Title: Tgfb1 (Transforming growth factor beta-1 proprotein) in Rattus norvegicus [P17246]

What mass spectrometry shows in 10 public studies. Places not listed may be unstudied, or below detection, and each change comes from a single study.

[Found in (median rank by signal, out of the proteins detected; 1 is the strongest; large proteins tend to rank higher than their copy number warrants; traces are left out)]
blood  rank 350 of 1400 (1 study)
cultured neuronal cells  rank 2000 of 6300 (1 study)
bone marrow mesenchymal stromal cells  rank 3800 of 7300 (1 study)
NR8383 cells  rank 4100 of 6000 (1 study)

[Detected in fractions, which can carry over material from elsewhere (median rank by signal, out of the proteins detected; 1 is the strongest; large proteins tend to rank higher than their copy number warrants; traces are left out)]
C6 cells, culture medium  rank 94 of 630 (1 study)
cultured neuronal cells, culture medium  rank 380 of 2900 (1 study)
PC12 cells, culture medium  rank 420 of 1600 (2 studies, 320 to 530)

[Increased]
angiotumoroids of primary rat breast tumor cells co-cultured with adipose-derived microvascular fragments in low-attachment culture vs spheroids of primary rat breast tumor cells grown in low-attachment culture | angiotumoroid (tumor cells plus microvascular fragments) vs tumor cell spheroid | quantified only in Angiotumoroid (n=4)
membrane-enriched fraction of rat L6 myoblast cell line differentiated into myotubes | 7-day myotubes vs undifferentiated myoblasts | 1.5-fold (n=3)

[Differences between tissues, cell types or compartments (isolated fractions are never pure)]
femoral bone tissue of rats | defect callus with scaffold vs contralateral bone, non-diabetic rats, 21 days | 1.8-fold lower (n=4)